**Protein composition of the stroma lamellae thylakoid fraction from Arabidopsis thaliana rosettes [1-102 of 410]**

Thylakoid membranes from rosettes of wild-type Arabidopsis thaliana Col-0 were partly solubilized with digitonin and fractionated by differential centrifugation. The stroma lamellae, the unstacked membranes that link grana stacks, were collected as the pellet at 144,000 x g. These non-appressed regions face the stroma and are thought to hold photosystem I, ATP synthase and the machinery for repairing and assembling photosystem II.

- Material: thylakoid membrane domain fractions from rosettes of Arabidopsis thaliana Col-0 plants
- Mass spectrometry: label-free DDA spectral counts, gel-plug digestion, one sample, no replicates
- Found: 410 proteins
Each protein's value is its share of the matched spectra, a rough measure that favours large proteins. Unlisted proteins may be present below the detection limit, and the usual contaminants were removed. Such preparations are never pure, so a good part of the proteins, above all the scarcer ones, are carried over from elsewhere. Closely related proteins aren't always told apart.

{"rank": 1, "symbol": "atpB", "accession": "P19366", "name": "ATP synthase subunit beta, chloroplastic", "abundance (ppm)": 72000, "annotated_in": "plastid and chloroplast"}
{"rank": 2, "symbol": "atpA", "accession": "P56757", "name": "ATP synthase subunit alpha, chloroplastic", "abundance (ppm)": 40000, "annotated_in": "plastid and chloroplast"}
{"rank": 3, "symbol": "psaB", "accession": "P56767", "name": "Photosystem I P700 chlorophyll a apoprotein A2", "abundance (ppm)": 23000, "annotated_in": "plastid and chloroplast"}
{"rank": 4, "symbol": "psaD1", "accession": "Q9S7H1", "name": "Photosystem I reaction center subunit II-1, chloroplastic", "abundance (ppm)": 20000, "annotated_in": "plastid and chloroplast"}
{"rank": 5, "symbol": "FTSH2", "accession": "O80860", "name": "ATP-dependent zinc metalloprotease FTSH 2, chloroplastic", "abundance (ppm)": 16000, "annotated_in": "plastid and chloroplast"}
{"rank": 6, "symbol": "ATPC1", "accession": "Q01908", "name": "ATP synthase gamma chain 1, chloroplastic", "abundance (ppm)": 15000, "annotated_in": "plastid and chloroplast"}
{"rank": 7, "symbol": "psbB", "accession": "P56777", "name": "Photosystem II CP47 reaction center protein", "abundance (ppm)": 14000, "annotated_in": "plastid and chloroplast"}
{"rank": 8, "symbol": "LOX2", "accession": "P38418", "name": "Lipoxygenase 2, chloroplastic", "abundance (ppm)": 13000, "annotated_in": "plastid and chloroplast"}
{"rank": 9, "symbol": "psaA", "accession": "P56766", "name": "Photosystem I P700 chlorophyll a apoprotein A1", "abundance (ppm)": 12000, "annotated_in": "plastid and chloroplast"}
{"rank": 10, "symbol": "petA", "accession": "P56771", "name": "Cytochrome f", "abundance (ppm)": 12000, "annotated_in": "plastid and chloroplast"}
{"rank": 11, "symbol": "CYP74A", "accession": "Q96242", "name": "Allene oxide synthase, chloroplastic", "abundance (ppm)": 11000, "annotated_in": "plastid and chloroplast"}
{"rank": 12, "symbol": "ATPD", "accession": "Q9SSS9", "name": "ATP synthase subunit delta, chloroplastic", "abundance (ppm)": 11000, "annotated_in": "plastid and chloroplast"}
{"rank": 13, "symbol": "FTSH1", "accession": "Q39102", "name": "ATP-dependent zinc metalloprotease FTSH 1, chloroplastic", "abundance (ppm)": 11000, "annotated_in": "plastid and chloroplast"}
{"rank": 14, "symbol": "LHCB1.1", "accession": "P0CJ48", "name": "Chlorophyll a-b binding protein 2, chloroplastic", "abundance (ppm)": 10000, "annotated_in": "plastid and chloroplast"}
{"rank": 15, "symbol": "LHCA4", "accession": "P27521", "name": "Chlorophyll a-b binding protein 4, chloroplastic", "abundance (ppm)": 9900, "annotated_in": "plastid and chloroplast"}
{"rank": 16, "symbol": "LHCA3", "accession": "Q9SY97", "name": "Photosystem I chlorophyll a/b-binding protein 3-1, chloroplastic", "abundance (ppm)": 8300, "annotated_in": "plastid and chloroplast"}
{"rank": 17, "symbol": "psbC", "accession": "P56778", "name": "Photosystem II CP43 reaction center protein", "abundance (ppm)": 8200, "annotated_in": "plastid and chloroplast"}
{"rank": 18, "symbol": "PTAC16", "accession": "Q9STF2", "name": "Protein PLASTID TRANSCRIPTIONALLY ACTIVE 16, chloroplastic", "abundance (ppm)": 8000, "annotated_in": "plastid and chloroplast"}
{"rank": 19, "symbol": "PSAL", "accession": "Q9SUI4", "name": "Photosystem I reaction center subunit XI, chloroplastic", "abundance (ppm)": 7600, "annotated_in": "plastid and chloroplast"}
{"rank": 20, "symbol": "LFNR1", "accession": "Q9FKW6", "name": "Ferredoxin--NADP reductase, leaf isozyme 1, chloroplastic", "abundance (ppm)": 7500, "annotated_in": "plastid and chloroplast"}
{"rank": 21, "symbol": "LHCB5", "accession": "Q9XF89", "name": "Chlorophyll a-b binding protein CP26, chloroplastic", "abundance (ppm)": 7300, "annotated_in": "plastid and chloroplast"}
{"rank": 22, "symbol": "CHLP", "accession": "Q9CA67", "name": "Geranylgeranyl diphosphate reductase, chloroplastic", "abundance (ppm)": 6800, "annotated_in": "plastid and chloroplast"}
{"rank": 23, "symbol": "A0A7G2ESL0", "accession": "A0A7G2ESL0", "name": "(thale cress) hypothetical protein", "abundance (ppm)": 6600, "annotated_in": ""}
{"rank": 24, "symbol": "CAS", "accession": "Q9FN48", "name": "Calcium sensing receptor, chloroplastic", "abundance (ppm)": 6400, "annotated_in": "plastid and chloroplast"}
{"rank": 25, "symbol": "PSAF", "accession": "Q9SHE8", "name": "Photosystem I reaction center subunit III, chloroplastic", "abundance (ppm)": 6300, "annotated_in": "plastid and chloroplast"}
{"rank": 26, "symbol": "MFP1", "accession": "Q9LW85", "name": "MAR-binding filament-like protein 1", "abundance (ppm)": 6300, "annotated_in": "plastid and chloroplast"}
{"rank": 27, "symbol": "SOQ1", "accession": "Q8VZ10", "name": "Protein SUPPRESSOR OF QUENCHING 1, chloroplastic", "abundance (ppm)": 6100, "annotated_in": "plastid and chloroplast"}
{"rank": 28, "symbol": "PSAE1", "accession": "Q9S831", "name": "Photosystem I reaction center subunit IV A, chloroplastic", "abundance (ppm)": 6100, "annotated_in": "plastid and chloroplast"}
{"rank": 29, "symbol": "atpF", "accession": "P56759", "name": "ATP synthase subunit b, chloroplastic", "abundance (ppm)": 5900, "annotated_in": "plastid and chloroplast"}
{"rank": 30, "symbol": "PSBS", "accession": "Q9XF91", "name": "Photosystem II 22 kDa protein, chloroplastic", "abundance (ppm)": 5900, "annotated_in": "plastid and chloroplast"}
{"rank": 31, "symbol": "PORC", "accession": "O48741", "name": "Protochlorophyllide reductase C, chloroplastic", "abundance (ppm)": 5700, "annotated_in": "plastid and chloroplast"}
{"rank": 32, "symbol": "TIC62", "accession": "Q8H0U5", "name": "Protein TIC 62, chloroplastic", "abundance (ppm)": 5700, "annotated_in": "plastid and chloroplast"}
{"rank": 33, "symbol": "LHCB4.1", "accession": "Q07473", "name": "Chlorophyll a-b binding protein CP29.1, chloroplastic", "abundance (ppm)": 5700, "annotated_in": "plastid and chloroplast"}
{"rank": 34, "symbol": "PDE334", "accession": "Q42139", "name": "AT4g32260/F10M6_100", "abundance (ppm)": 5600, "annotated_in": ""}
{"rank": 35, "symbol": "atpE", "accession": "P09468", "name": "ATP synthase epsilon chain, chloroplastic", "abundance (ppm)": 5600, "annotated_in": "plastid and chloroplast"}
{"rank": 36, "symbol": "LHCA2", "accession": "Q9SYW8", "name": "Photosystem I chlorophyll a/b-binding protein 2, chloroplastic", "abundance (ppm)": 5400, "annotated_in": "plastid and chloroplast"}
{"rank": 37, "symbol": "AN1_LOCUS1714", "accession": "A0A654EA44", "name": "Chlorophyll a-b binding protein, chloroplastic", "abundance (ppm)": 5400, "annotated_in": ""}
{"rank": 38, "symbol": "LFNR2", "accession": "Q8W493", "name": "Ferredoxin--NADP reductase, leaf isozyme 2, chloroplastic", "abundance (ppm)": 5000, "annotated_in": "plastid and chloroplast"}
{"rank": 39, "symbol": "PSBO1", "accession": "P23321", "name": "Oxygen-evolving enhancer protein 1-1, chloroplastic", "abundance (ppm)": 5000, "annotated_in": "plastid and chloroplast"}
{"rank": 40, "symbol": "SPPA", "accession": "Q9C9C0", "name": "Serine protease SPPA, chloroplastic", "abundance (ppm)": 5000, "annotated_in": "plastid and chloroplast"}
{"rank": 41, "symbol": "psbA", "accession": "P83755", "name": "Photosystem II protein D1", "abundance (ppm)": 4900, "annotated_in": "plastid and chloroplast"}
{"rank": 42, "symbol": "psbD", "accession": "P56761", "name": "Photosystem II D2 protein", "abundance (ppm)": 4900, "annotated_in": "plastid and chloroplast"}
{"rank": 43, "symbol": "PETs", "accession": "Q9SZD6", "name": "Polyprotein of EF-Ts, chloroplastic", "abundance (ppm)": 4900, "annotated_in": "plastid and chloroplast"}
{"rank": 44, "symbol": "CRD1", "accession": "Q9M591", "name": "Magnesium-protoporphyrin IX monomethyl ester [oxidative] cyclase, chloroplastic", "abundance (ppm)": 4900, "annotated_in": "plastid and chloroplast"}
{"rank": 45, "symbol": "rbcL", "accession": "O03042", "name": "Ribulose bisphosphate carboxylase large chain", "abundance (ppm)": 4500, "annotated_in": "plastid and chloroplast"}
{"rank": 46, "symbol": "rps3", "accession": "P56798", "name": "Small ribosomal subunit protein uS3c", "abundance (ppm)": 4300, "annotated_in": "plastid and chloroplast"}
{"rank": 47, "symbol": "PGRL1A", "accession": "Q8H112", "name": "PGR5-like protein 1A, chloroplastic", "abundance (ppm)": 4200, "annotated_in": "plastid and chloroplast"}
{"rank": 48, "symbol": "PNSB2", "accession": "Q94AQ8", "name": "Photosynthetic NDH subunit of subcomplex B 2, chloroplastic", "abundance (ppm)": 4000, "annotated_in": "plastid and chloroplast"}
{"rank": 49, "symbol": "ndhH", "accession": "P56753", "name": "NAD(P)H-quinone oxidoreductase subunit H, chloroplastic", "abundance (ppm)": 3800, "annotated_in": "plastid and chloroplast"}
{"rank": 50, "symbol": "PSBP1", "accession": "Q42029", "name": "Oxygen-evolving enhancer protein 2-1, chloroplastic", "abundance (ppm)": 3800, "annotated_in": "plastid and chloroplast"}
{"rank": 51, "symbol": "STR4", "accession": "Q9M158", "name": "Rhodanese-like domain-containing protein 4, chloroplastic", "abundance (ppm)": 3800, "annotated_in": "plastid and chloroplast"}
{"rank": 52, "symbol": "PORB", "accession": "P21218", "name": "Protochlorophyllide reductase B, chloroplastic", "abundance (ppm)": 3600, "annotated_in": "plastid and chloroplast"}
{"rank": 53, "symbol": "APXT", "accession": "Q42593", "name": "L-ascorbate peroxidase T, chloroplastic", "abundance (ppm)": 3600, "annotated_in": "plastid and chloroplast"}
{"rank": 54, "symbol": "LHCA1", "accession": "Q01667", "name": "Chlorophyll a-b binding protein 6, chloroplastic", "abundance (ppm)": 3600, "annotated_in": "plastid and chloroplast"}
{"rank": 55, "symbol": "HCF136", "accession": "O82660", "name": "Photosystem II stability/assembly factor HCF136, chloroplastic", "abundance (ppm)": 3600, "annotated_in": "plastid and chloroplast"}
{"rank": 56, "symbol": "PNSB1", "accession": "Q9S9N6", "name": "Photosynthetic NDH subunit of subcomplex B 1, chloroplastic", "abundance (ppm)": 3600, "annotated_in": "plastid and chloroplast"}
{"rank": 57, "symbol": "PSAH1", "accession": "Q9SUI7", "name": "Photosystem I reaction center subunit VI-1, chloroplastic", "abundance (ppm)": 3500, "annotated_in": "plastid and chloroplast"}
{"rank": 58, "symbol": "psaC", "accession": "P62090", "name": "Photosystem I iron-sulfur center", "abundance (ppm)": 3500, "annotated_in": "plastid and chloroplast"}
{"rank": 59, "symbol": "FTSH5", "accession": "Q9FH02", "name": "ATP-dependent zinc metalloprotease FTSH 5, chloroplastic", "abundance (ppm)": 3500, "annotated_in": "plastid and chloroplast"}
{"rank": 60, "symbol": "TL29", "accession": "P82281", "name": "Thylakoid lumenal 29 kDa protein, chloroplastic", "abundance (ppm)": 3300, "annotated_in": "plastid and chloroplast"}
{"rank": 61, "symbol": "HCF244", "accession": "O65502", "name": "Protein HIGH CHLOROPHYLL FLUORESCENCE PHENOTYPE 244, chloroplastic", "abundance (ppm)": 3300, "annotated_in": "plastid and chloroplast"}
{"rank": 62, "symbol": "PSAN", "accession": "P49107", "name": "Photosystem I reaction center subunit N, chloroplastic", "abundance (ppm)": 3100, "annotated_in": "plastid and chloroplast"}
{"rank": 63, "symbol": "ndhS", "accession": "Q9T0A4", "name": "NAD(P)H-quinone oxidoreductase subunit S, chloroplastic", "abundance (ppm)": 3100, "annotated_in": "plastid and chloroplast"}
{"rank": 64, "symbol": "ZEP", "accession": "Q9FGC7", "name": "Zeaxanthin epoxidase, chloroplastic", "abundance (ppm)": 3100, "annotated_in": "plastid and chloroplast"}
{"rank": 65, "symbol": "AXX17_At1g65710", "accession": "A0A178W9Y8", "name": "Rieske domain-containing protein", "abundance (ppm)": 3100, "annotated_in": ""}
{"rank": 66, "symbol": "RPL1", "accession": "Q9LY66", "name": "Large ribosomal subunit protein uL1c", "abundance (ppm)": 3100, "annotated_in": "plastid and chloroplast"}
{"rank": 67, "symbol": "FZL", "accession": "Q1KPV0", "name": "Probable transmembrane GTPase FZO-like, chloroplastic", "abundance (ppm)": 3100, "annotated_in": "plastid and chloroplast"}
{"rank": 68, "symbol": "FBA2", "accession": "Q944G9", "name": "Fructose-bisphosphate aldolase 2, chloroplastic", "abundance (ppm)": 3100, "annotated_in": "plastid and chloroplast"}
{"rank": 69, "symbol": "At1g54780", "accession": "Q9ZVL6", "name": "UPF0603 protein At1g54780, chloroplastic", "abundance (ppm)": 3000, "annotated_in": "plastid and chloroplast"}
{"rank": 70, "symbol": "HCF173", "accession": "Q8W4D6", "name": "Protein HIGH CHLOROPHYLL FLUORESCENCE PHENOTYPE 173, chloroplastic", "abundance (ppm)": 3000, "annotated_in": "plastid and chloroplast"}
{"rank": 71, "symbol": "RPS1", "accession": "Q93VC7", "name": "Small ribosomal subunit protein bS1c", "abundance (ppm)": 3000, "annotated_in": "plastid and chloroplast"}
{"rank": 72, "symbol": "RPL5", "accession": "O04603", "name": "Large ribosomal subunit protein uL5c", "abundance (ppm)": 3000, "annotated_in": "plastid and chloroplast"}
{"rank": 73, "symbol": "THF1", "accession": "Q9SKT0", "name": "Protein THYLAKOID FORMATION 1, chloroplastic", "abundance (ppm)": 3000, "annotated_in": "plastid and chloroplast"}
{"rank": 74, "symbol": "FTSH8", "accession": "Q8W585", "name": "ATP-dependent zinc metalloprotease FTSH 8, chloroplastic", "abundance (ppm)": 2800, "annotated_in": "plastid and chloroplast"}
{"rank": 75, "symbol": "VIPP1", "accession": "O80796", "name": "Membrane-associated protein VIPP1, chloroplastic", "abundance (ppm)": 2800, "annotated_in": "plastid and chloroplast"}
{"rank": 76, "symbol": "rps5", "accession": "P93014", "name": "Small ribosomal subunit protein uS5c", "abundance (ppm)": 2800, "annotated_in": "plastid and chloroplast"}
{"rank": 77, "symbol": "EGY2", "accession": "Q9FFK3", "name": "Probable zinc metalloprotease EGY2, chloroplastic", "abundance (ppm)": 2800, "annotated_in": "plastid and chloroplast"}
{"rank": 78, "symbol": "LHCB2.4", "accession": "Q9XF87", "name": "Chlorophyll a-b binding protein 2.4, chloroplastic", "abundance (ppm)": 2800, "annotated_in": "plastid and chloroplast"}
{"rank": 79, "symbol": "RPL6", "accession": "O23049", "name": "Large ribosomal subunit protein uL6c", "abundance (ppm)": 2800, "annotated_in": "plastid and chloroplast"}
{"rank": 80, "symbol": "petC", "accession": "Q9ZR03", "name": "Cytochrome b6-f complex iron-sulfur subunit, chloroplastic", "abundance (ppm)": 2800, "annotated_in": "plastid and chloroplast"}
{"rank": 81, "symbol": "PSAE2", "accession": "Q9S714", "name": "Photosystem I reaction center subunit IV B, chloroplastic", "abundance (ppm)": 2600, "annotated_in": "plastid and chloroplast"}
{"rank": 82, "symbol": "MNJ8.18", "accession": "Q93Z11", "name": "AT5g37360/MNJ8_150", "abundance (ppm)": 2600, "annotated_in": ""}
{"rank": 83, "symbol": "PPOX1", "accession": "P55826", "name": "Protoporphyrinogen oxidase 1, chloroplastic", "abundance (ppm)": 2600, "annotated_in": "plastid and chloroplast"}
{"rank": 84, "symbol": "ndhF", "accession": "P56752", "name": "NAD(P)H-quinone oxidoreductase subunit 5, chloroplastic", "abundance (ppm)": 2600, "annotated_in": "plastid and chloroplast"}
{"rank": 85, "symbol": "RPL10", "accession": "Q9FY50", "name": "Large ribosomal subunit protein uL10c", "abundance (ppm)": 2400, "annotated_in": "plastid and chloroplast"}
{"rank": 86, "symbol": "PAP4", "accession": "Q9LU85", "name": "Probable plastid-lipid-associated protein 4, chloroplastic", "abundance (ppm)": 2400, "annotated_in": "plastid and chloroplast"}
{"rank": 87, "symbol": "TGG2", "accession": "Q9C5C2", "name": "Myrosinase 2", "abundance (ppm)": 2400, "annotated_in": ""}
{"rank": 88, "symbol": "PNSL1", "accession": "O80634", "name": "Photosynthetic NDH subunit of lumenal location 1, chloroplastic", "abundance (ppm)": 2400, "annotated_in": "plastid and chloroplast"}
{"rank": 89, "symbol": "RPL3A", "accession": "Q9SKX4", "name": "Large ribosomal subunit protein uL3c", "abundance (ppm)": 2400, "annotated_in": "plastid and chloroplast"}
{"rank": 90, "symbol": "LIL3.1", "accession": "Q9SYX1", "name": "Light-harvesting complex-like protein 3 isotype 1, chloroplastic", "abundance (ppm)": 2400, "annotated_in": "plastid and chloroplast"}
{"rank": 91, "symbol": "PDS", "accession": "Q07356", "name": "15-cis-phytoene desaturase, chloroplastic/chromoplastic", "abundance (ppm)": 2400, "annotated_in": "plastid and chloroplast"}
{"rank": 92, "symbol": "CURT1A", "accession": "O04616", "name": "Protein CURVATURE THYLAKOID 1A, chloroplastic", "abundance (ppm)": 2400, "annotated_in": "plastid and chloroplast"}
{"rank": 93, "symbol": "PAP12", "accession": "Q8LAP6", "name": "Probable plastid-lipid-associated protein 12, chloroplastic", "abundance (ppm)": 2400, "annotated_in": "plastid and chloroplast"}
{"rank": 94, "symbol": "LHCB4.2", "accession": "Q9XF88", "name": "Chlorophyll a-b binding protein CP29.2, chloroplastic", "abundance (ppm)": 2400, "annotated_in": "plastid and chloroplast"}
{"rank": 95, "symbol": "MED24.18", "accession": "Q940I2", "name": "Thioredoxin family protein", "abundance (ppm)": 2400, "annotated_in": ""}
{"rank": 96, "symbol": "PNSL5", "accession": "Q9ASS6", "name": "Photosynthetic NDH subunit of lumenal location 5, chloroplastic", "abundance (ppm)": 2300, "annotated_in": "plastid and chloroplast"}
{"rank": 97, "symbol": "RPL9", "accession": "P25864", "name": "Large ribosomal subunit protein bL9c", "abundance (ppm)": 2300, "annotated_in": "plastid and chloroplast"}
{"rank": 98, "symbol": "petB", "accession": "P56773", "name": "Cytochrome b6", "abundance (ppm)": 2300, "annotated_in": "plastid and chloroplast"}
{"rank": 99, "symbol": "PAP6", "accession": "Q9LW57", "name": "Plastid-lipid-associated protein 6, chloroplastic", "abundance (ppm)": 2300, "annotated_in": "plastid and chloroplast"}
{"rank": 100, "symbol": "ndhM", "accession": "Q2V2S7", "name": "NAD(P)H-quinone oxidoreductase subunit M, chloroplastic", "abundance (ppm)": 2300, "annotated_in": "plastid and chloroplast"}
{"rank": 101, "symbol": "AOC2", "accession": "Q9LS02", "name": "Allene oxide cyclase 2, chloroplastic", "abundance (ppm)": 2300, "annotated_in": "plastid and chloroplast"}
{"rank": 102, "symbol": "SECA1", "accession": "Q9SYI0", "name": "Protein translocase subunit SECA1, chloroplastic", "abundance (ppm)": 2300, "annotated_in": "plastid and chloroplast"}

The chloroplast ATP synthase α, β, γ, δ and ε subunits and the photosystem I reaction center proteins rank near the top, consistent with non-appressed membranes. The list also includes proteins of cyclic electron flow (NDH subunits, PGRL1A), the FtsH proteases involved in D1 repair, and chlorophyll biosynthesis enzymes such as geranylgeranyl reductase and protochlorophyllide reductase. Photosystem II and LHCII proteins are still present, reflecting the incomplete separation achieved by detergent fractionation.